== PNPO (pyridoxal 5'-phosphate synthase), Felis catus ==

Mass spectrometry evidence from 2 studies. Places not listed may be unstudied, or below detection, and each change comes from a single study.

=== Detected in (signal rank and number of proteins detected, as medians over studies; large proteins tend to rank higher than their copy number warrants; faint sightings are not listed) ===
* brain; rank 560 of 1300 (1 study)
* renal medulla; rank 1000 of 2400 (1 study)
* renal cortex; rank 1200 of 2600 (1 study)